# Os05g0438800 (Actin) in Oryza sativa

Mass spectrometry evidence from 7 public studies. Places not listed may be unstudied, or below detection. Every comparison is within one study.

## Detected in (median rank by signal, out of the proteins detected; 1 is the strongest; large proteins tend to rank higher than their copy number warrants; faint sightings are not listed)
  seed; rank 170 of 6000 (1 study)
  leaf; rank 930 of 7700 (4 studies, 680 to 3000)
  seedling; rank 1700 of 4200 (1 study)
  shoot (Oryza sativa with Rhizoctonia solani); rank 2800 of 4300 (1 study)
  shoot; rank 2900 of 4300 (1 study)

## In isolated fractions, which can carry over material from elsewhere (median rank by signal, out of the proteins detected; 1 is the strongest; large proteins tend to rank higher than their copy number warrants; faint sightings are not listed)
  mature grain, starch granules; rank 77 of 1200 (1 study)

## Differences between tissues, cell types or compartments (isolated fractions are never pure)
  seed vs leaf [Oryza sativa]: 6.6x higher (n=3)